## PPP2R5C (Serine/threonine-protein phosphatase 2A 56 kDa regulatory subunit gamma isoform) in Homo sapiens [Q13362] (entries 1 to 249 of 498)

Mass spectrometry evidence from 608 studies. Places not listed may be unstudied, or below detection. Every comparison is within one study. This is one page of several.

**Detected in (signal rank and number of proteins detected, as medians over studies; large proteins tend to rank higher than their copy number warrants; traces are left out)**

• soleus muscle | no. 300 of 5800 (1 study)
• skin tumor | no. 550 of 6500 (1 study)
• SEM cells | no. 860 of 8100 (1 study)
• epithelial cells | no. 750 of 2900 (1 study)
• parietal cortex | no. 910 of 3700 (1 study)
• NCI-H660 cells | no. 1500 of 9500 (1 study)
• appendix | no. 720 of 2000 (1 study)
• hippocampal graft (Homo sapiens with Mus musculus) | no. 1400 of 7600 (1 study)
• OV81.2 cells | no. 1400 of 7200 (1 study)
• RS4;11 cells | no. 1300 of 5800 (1 study)
• SCaBER cells | no. 1300 of 5400 (1 study)
• temporal lobe | no. 1100 of 3800 (1 study)
• BT-474 cells | no. 1400 of 5800 (4 studies, 730 to 3600)
• MAST109 cells | no. 1700 of 8700 (1 study)
• frontal cortex | no. 1100 of 3900 (4 studies, 910 to 1300)
• hESC-derived organoids | no. 1500 of 7200 (1 study)
• CD4+ T cells | no. 1700 of 7700 (2 studies, 640 to 2700)
• cholangiocytes | no. 1600 of 7500 (1 study)
• HFFF2 cells (Homo sapiens with Human betaherpesvirus 5) | no. 1600 of 6800 (1 study)
• organotypic epidermis | no. 1600 of 6700 (1 study)
• iPSC-derived endothelial cells | no. 1700 of 6700 (1 study)
• MEL202 R625G-DEG cells | no. 1800 of 7900 (1 study)
• cultured adipocytes | no. 1600 of 6000 (1 study)
• temporal cortex | no. 1500 of 4800 (2 studies, 1300 to 1600)
• HFFF2 cells | no. 1700 of 6700 (1 study)
• brain | no. 1500 of 4900 (4 studies, 830 to 2900)
• SaOS-2 cells | no. 1800 of 7000 (1 study)
• Mast97 cells | no. 2000 of 8700 (1 study)
• pancreatic cancer cells | no. 1800 of 7000 (2 studies, 1300 to 2400)
• BE(2)-C cells | no. 1600 of 5400 (2 studies, 1200 to 2000)
• NB1 cells | no. 2000 of 8300 (2 studies, 1300 to 2700)
• mammary epithelial and breast cancer cell lines | no. 1500 of 4300 (1 study)
• prefrontal cortex | no. 2100 of 8500 (1 study)
• IMR-90 cells | no. 1900 of 7500 (1 study)
• pheochromocytoma cells | no. 1400 of 3600 (1 study)
• KCNR cells | no. 2100 of 8700 (1 study)
• lymphoma cell lines | no. 2200 of 9100 (1 study)
• H1299 cells | no. 2000 of 7300 (3 studies, 1600 to 4100)
• H460 cells | no. 1900 of 6500 (1 study)
• CD3+ T cells | no. 1300 of 3100 (1 study)
• Burkitt lymphoma tumor | no. 1700 of 4900 (1 study)
• OVCAR-3 cells | no. 2200 of 8700 (2 studies, 2000 to 2400)
• prostate cancer cells | no. 2300 of 9600 (1 study)
• Flp-In 293 cells | no. 2100 of 7700 (1 study)
• DAOY cells | no. 1900 of 5900 (2 studies, 1100 to 2700)
• BJ-5ta cells | no. 2000 of 6400 (1 study)
• ovarian tumor | no. 2200 of 7700 (2 studies, 210 to 4100)
• MelJuSo cells | no. 2100 of 6700 (1 study)
• lung microvascular endothelial cells | no. 1700 of 4600 (1 study)
• T-REx-293 cells | no. 2100 of 7100 (2 studies, 1000 to 3200)
• podocytes | no. 1400 of 2900 (1 study)
• SK-MEL-239 cells | no. 1700 of 4700 (1 study)
• U-87 MG cells | no. 2300 of 7900 (2 studies, 1200 to 3300)
• HMy2.C1R cells | no. 2300 of 7700 (1 study)
• SNU-387 cells | no. 2000 of 6300 (2 studies, 1900 to 2200)
• conventional CD4+ T cells | no. 1400 of 3000 (1 study)
• A549 cells (Homo sapiens with Human adenovirus C serotype 5) | no. 2000 of 5600 (1 study)
• white matter | no. 2200 of 6900 (1 study)
• AC16 cells | no. 2200 of 6500 (2 studies, 1700 to 2600)
• left ventricle | no. 2200 of 6700 (2 studies, 1700 to 2800)
• NCI-H23 cells | no. 2100 of 6100 (2 studies, 1800 to 2400)
• QBI-293 cells | no. 2300 of 7000 (1 study)
• CD8+ T cells | no. 1500 of 2900 (1 study)
• dentate gyrus | no. 1900 of 4900 (1 study)
• diffuse intrinsic pontine glioma cells | no. 1400 of 2600 (1 study)
• HMC3 cells | no. 2500 of 8200 (1 study)
• trophectoderm-like cells | no. 2600 of 8600 (1 study)
• mature monocyte-derived dendritic cells | no. 1700 of 3800 (1 study)
• Jurkat cells | no. 2200 of 6500 (11 studies, middle half 1800 to 3300)
• perirhinal cortex | no. 2000 of 4900 (1 study)
• regulatory T cells | no. 1600 of 3100 (1 study)
• NBL-S cells | no. 1800 of 3900 (1 study)
• KM12 cells | no. 2300 of 6700 (1 study)
• NCI-H2030 cells | no. 2300 of 6500 (2 studies, 2000 to 2600)
• DLD-1 cells | no. 2500 of 7800 (4 studies, 1500 to 2800)
• K562 cells | no. 2400 of 7000 (17 studies, middle half 2200 to 3300)
• dermal fibroblasts | no. 2300 of 6200 (4 studies, 1700 to 3600)
• HFF cells infected with parasites (Toxoplasma gondii with Homo sapiens) | no. 1800 of 4000 (1 study)
• brain organoids (Homo sapiens with Oropouche virus) | no. 2100 of 5200 (1 study)
• cerebellum | no. 1700 of 3400 (2 studies, 1500 to 1800)
• CA1 region of hippocampus | no. 2100 of 5300 (1 study)
• SW1990 cells | no. 2500 of 7000 (1 study)
• HT-29 cells | no. 2800 of 9100 (3 studies, 1700 to 3600)
• PEO1 cells | no. 2300 of 6300 (1 study)
• monocyte-derived mature dendritic cells | no. 1800 of 3900 (1 study)
• glioma stem cells | no. 2200 of 5300 (2 studies, 1600 to 2800)
• coronary artery smooth muscle cells | no. 1800 of 3800 (1 study)
• SH-SY5Y cells | no. 2600 of 7500 (12 studies, middle half 2000 to 2700)
• telencephalic organoids | no. 2300 of 5900 (1 study)
• cerebral cortex | no. 2200 of 5600 (3 studies, 1800 to 2700)
• iPSC-derived cortical neurons | no. 2200 of 5500 (2 studies, 2100 to 2300)
• T cells | no. 2000 of 4200 (4 studies, 1400 to 3000)
• HEK293 Flp-In cells | no. 2800 of 8400 (1 study)
• T47D cells | no. 2200 of 5200 (6 studies, 1700 to 4100)
• A549 cells (Homo sapiens with Influenza B virus) | no. 2200 of 5300 (1 study)
• double-positive cells | no. 2300 of 5800 (1 study)
• iPSC-derived cardiomyocytes | no. 2500 of 6400 (4 studies, 2100 to 3200)
• head and neck squamous cell carcinoma tumor | no. 3000 of 9200 (1 study)
• RD cells (Homo sapiens with Enterovirus A71) | no. 1600 of 2600 (1 study)
• EGI-1 cells | no. 2400 of 5800 (1 study)
• occipital cortex | no. 1900 of 3800 (1 study)
• OV231 cells | no. 2600 of 7200 (1 study)
• MCF10A cells | no. 2700 of 7300 (4 studies, 2000 to 2900)
• NCI-H1568 cells | no. 2600 of 7200 (1 study)
• RT-112 cells | no. 1600 of 2600 (1 study)
• BT-20 cells | no. 2400 of 6000 (2 studies, 1900 to 2900)
• A549 cells (Homo sapiens with Simian adenovirus Y25 with Severe acute respiratory syndrome coronavirus 2) | no. 2500 of 6400 (1 study)
• neurons | no. 2400 of 5800 (1 study)
• OCI-AML2 cells | no. 2300 of 5200 (2 studies, 840 to 3700)
• NALM-6 cells | no. 2800 of 8100 (1 study)
• MDA-MB-415 cells | no. 2000 of 4000 (1 study)
• entorhinal cortex | no. 2200 of 4800 (1 study)
• articular chondrocytes | no. 2700 of 7200 (1 study)
• adrenal gland | no. 2500 of 6300 (3 studies, 2500 to 3400)
• Flp-In T-REx 293 cells | no. 2900 of 8300 (1 study)
• neural progenitor cells | no. 2700 of 7300 (3 studies, 2000 to 2800)
• BLM cells | no. 2800 of 7700 (1 study)
• MOLM-13 cells | no. 2800 of 7600 (2 studies, 1800 to 3900)
• glioblastoma cells | no. 2800 of 7200 (3 studies, 1600 to 3700)
• medulloblastoma tumor | no. 3000 of 8300 (1 study)
• U2OS cells | no. 2800 of 7300 (6 studies, 850 to 4600)
• JeKo-1 cells | no. 2400 of 5500 (1 study)
• EA.hy926 cells | no. 2900 of 7900 (2 studies, 2200 to 3600)
• mature monocyte-derived dendritic cells (Homo sapiens with human herpesvirus 1) | no. 2000 of 3800 (1 study)
• NCI-H292 cells | no. 2500 of 6000 (1 study)
• HEK293T cells | no. 2600 of 6400 (25 studies, middle half 2400 to 3300)
• occipital artery | no. 2100 of 4200 (1 study)
• VCaP cells | no. 2600 of 6300 (2 studies, 2200 to 3000)
• substantia nigra | no. 2400 of 5200 (1 study)
• hTERT RPE-1 cells | no. 2900 of 7800 (2 studies, 1700 to 4100)
• LNCaP cells | no. 2700 of 6600 (3 studies, 2000 to 3500)
• iPSC-derived astrocytes (Homo sapiens with JC polyomavirus) | no. 2900 of 7600 (1 study)
• EBC-1 cells | no. 2800 of 7100 (1 study)
• OECM-1 cells | no. 2800 of 6700 (1 study)
• AML blasts | no. 2400 of 5000 (1 study)
• HAP1 cells | no. 2800 of 7100 (9 studies, middle half 2000 to 3200)
• SUP-T1 cells | no. 1900 of 3100 (1 study)
• iPSC-derived neurons | no. 2800 of 6800 (6 studies, 1600 to 4400)
• BxPC-3 cells | no. 2000 of 3400 (2 studies)
• MOLT-4 cells | no. 2500 of 5600 (2 studies, 2400 to 2700)
• MCF-7 cells | no. 2700 of 6400 (21 studies, middle half 2300 to 3500)
• naive T cells | no. 2500 of 5400 (1 study)
• HEK293 cells | no. 2900 of 7100 (28 studies, middle half 2400 to 3600)
• hippocampus | no. 2200 of 4200 (3 studies, 2000 to 2500)
• blood neutrophils | no. 2300 of 4500 (3 studies, 1800 to 2700)
• medulloblastoma | no. 3000 of 7700 (2 studies, 2900 to 3200)
• MM6 cells | no. 2700 of 5900 (1 study)
• SK-MEL-147 cells | no. 3100 of 8000 (1 study)
• iPSC-derived microglia | no. 2900 of 6700 (2 studies, 2700 to 3000)
• A673 cells | no. 2700 of 5900 (2 studies, 2600 to 2800)
• Ramos cells | no. 2300 of 4500 (5 studies, 1400 to 4100)
• mobilized peripheral blood CD34+ cells | no. 3200 of 8300 (1 study)
• AGS cells | no. 2500 of 5300 (3 studies, 2500 to 3000)
• osteosarcoma cells | no. 3000 of 7100 (1 study)
• OCI-Ly1 cells | no. 3100 of 7900 (1 study)
• skin organoid epidermis | no. 3000 of 7100 (1 study)
• HaCaT cells | no. 3200 of 8400 (3 studies, 1700 to 3800)
• MO3.13 cells | no. 2000 of 3200 (1 study)
• temporal artery | no. 2300 of 4200 (1 study)
• fibroblasts (Homo sapiens with Murine respirovirus) | no. 3000 of 7300 (1 study)
• neural stem cells | no. 3300 of 8400 (2 studies, 3200 to 3300)
• neutrophils | no. 2200 of 3900 (2 studies, 1800 to 2700)
• MEG-01 cells | no. 3100 of 7300 (2 studies, 1900 to 4200)
• colon organoids | no. 3100 of 7500 (1 study)
• HFF-1 cells | no. 2600 of 5400 (3 studies, 1900 to 3200)
• WM239A cells | no. 3000 of 7200 (1 study)
• SK-MEL-2 cells | no. 3200 of 8000 (1 study)
• patient-derived tumoroids | no. 2900 of 6600 (1 study)
• A375R cells | no. 2700 of 5600 (1 study)
• giant cell tumor of bone cells | no. 3000 of 7000 (1 study)
• SCC-25 cells | no. 2100 of 3300 (1 study)
• Hs 578T cells | no. 2700 of 5500 (1 study)
• bone marrow mesenchymal stem cells | no. 3000 of 7100 (1 study)
• induced neurons | no. 3200 of 7600 (3 studies, 2100 to 4300)
• colorectal cancer organoids | no. 2900 of 6400 (1 study)
• MCF7 and T47D cells | no. 3100 of 7400 (1 study)
• HUVEC | no. 2900 of 6500 (5 studies, 1600 to 4100)
• CCRF-CEM cells | no. 2200 of 3600 (1 study)
• MIA PaCa-2 cells | no. 2900 of 6100 (5 studies, 2600 to 3700)
• LPS141 cells | no. 3300 of 8200 (1 study)
• mesangial cells | no. 3000 of 6800 (1 study)
• leukemic stem/progenitor cells | no. 3200 of 7800 (1 study)
• HPB-ALL cells | no. 2100 of 3200 (1 study)
• chronic lymphocytic leukemia cells | no. 2300 of 3800 (3 studies, 1700 to 2600)
• sperm | no. 2600 of 5000 (4 studies, 1500 to 3400)
• iPSC-derived podocytes | no. 2100 of 3400 (1 study)
• iPSC-derived dopaminergic neurons | no. 3500 of 8800 (1 study)
• iPSC-derived myoblasts | no. 2800 of 5700 (1 study)
• thoracic aorta | no. 3000 of 6800 (1 study)
• Mono-Mac-6 cells | no. 2900 of 6000 (1 study)
• OE33 cells | no. 2700 of 5500 (1 study)
• MCF7-TR cells | no. 2100 of 3100 (1 study)
• PSN1 cells | no. 3500 of 8900 (1 study)
• HCC1937 cells | no. 2400 of 4100 (1 study)
• A549 cells (Homo sapiens with Influenza A virus) | no. 3500 of 8600 (3 studies, 2900 to 5200)
• stratum corneum | no. 2200 of 3500 (1 study)
• induced pluripotent stem cells | no. 3300 of 7900 (9 studies, middle half 2400 to 5300)
• premotor cortex | no. 2300 of 3700 (1 study)
• umbilical vein endothelial cells | no. 2900 of 5900 (2 studies, 2800 to 3000)
• PC-3 cells | no. 3200 of 7200 (4 studies, 3100 to 4600)
• LM2 cells | no. 3200 of 7400 (1 study)
• MDA-MB-231 cells | no. 2900 of 5900 (16 studies, middle half 2400 to 3300)
• KYSE-270 cells | no. 3400 of 8300 (1 study)
• endothelial colony forming cells | no. 3500 of 8300 (1 study)
• BeWo b30 cells | no. 2400 of 4000 (1 study)
• fibroblasts | no. 3000 of 6000 (4 studies, 1900 to 3100)
• osteoblasts | no. 3200 of 7100 (1 study)
• iPSC-derived astrocytes | no. 3200 of 6800 (2 studies, 2300 to 4100)
• monocyte-derived mature dendritic cells (Homo sapiens with Human alphaherpesvirus 1) | no. 2400 of 3900 (1 study)
• iPSC-derived macrophages | no. 2800 of 5300 (3 studies, 2400 to 3600)
• UM-UC-3 cells | no. 2500 of 4100 (2 studies, 2100 to 2900)
• glioblastoma stem cells | no. 2300 of 3400 (1 study)
• low-density neutrophils | no. 2200 of 3200 (1 study)
• MRC-5 cells | no. 2700 of 4700 (2 studies, 1900 to 3500)
• iPSC-derived neural cells | no. 3600 of 8300 (1 study)
• SW480 cells | no. 3400 of 7400 (6 studies, 1900 to 5000)
• intestinal epithelial cell monolayers | no. 2900 of 5500 (1 study)
• THP-1 cells | no. 3000 of 5900 (8 studies, middle half 2500 to 3400)
• THP-1 macrophages | no. 2800 of 5200 (4 studies, 2100 to 3400)
• UT-7 cells | no. 3000 of 5900 (1 study)
• 22Rv1 cells | no. 2800 of 5200 (5 studies, 2300 to 3600)
• lung | no. 3500 of 7800 (2 studies, 2800 to 4100)
• RPE1 cells | no. 2600 of 4300 (2 studies, 2000 to 3200)
• A549 cells | no. 3400 of 7100 (20 studies, middle half 2700 to 4000)
• NCI-H1650 cells | no. 2300 of 3300 (1 study)
• iPSC-derived midbrain progenitor cells | no. 3300 of 6700 (1 study)
• Expi293F cells | no. 2300 of 3400 (1 study)
• esophagus | no. 2500 of 3900 (2 studies, 1200 to 3800)
• brain microvascular endothelial cells | no. 3200 of 6500 (2 studies, 2600 to 3800)
• Panc-1 cells | no. 3400 of 7200 (4 studies, 2300 to 3800)
• A431 cells | no. 3600 of 7900 (3 studies, 2700 to 3900)
• NCI-H1975 cells | no. 3600 of 7900 (1 study)
• OKF6/TERT1 cells | no. 2600 of 4100 (1 study)
• ARPE-19 cells | no. 3700 of 8300 (1 study)
• LS1034 cells | no. 3600 of 7900 (1 study)
• iPSC-derived cardiac cells | no. 3300 of 6800 (1 study)
• A2780 cells | no. 3500 of 7600 (2 studies, 3000 to 4000)
• MKL-1 cells (Homo sapiens with Merkel cell polyomavirus) | no. 2500 of 3900 (1 study)
• gingival fibroblasts (Homo sapiens with Human alphaherpesvirus 1) | no. 2900 of 5200 (1 study)
• HepG2 cells | no. 3700 of 8200 (8 studies, middle half 3200 to 4900)
• transplanted colon organoids | no. 2800 of 4700 (1 study)
• heart left ventricle | no. 3400 of 6800 (2 studies, 3200 to 3500)
• mesenchymal stem cells | no. 3400 of 6900 (2 studies, 2300 to 4500)
• monocyte-derived mature dendritic cells (Homo sapiens with Human alphaherpesvirus 2) | no. 2600 of 3900 (1 study)
• AsPC-1 cells | no. 3000 of 5300 (2 studies, 2800 to 3300)
• C-28/I2 cells | no. 2500 of 3800 (1 study)
• melanoma cells | no. 3600 of 7400 (1 study)
• brain endothelial cells | no. 3800 of 8500 (1 study)
• skin | no. 2700 of 4300 (2 studies, 2300 to 3100)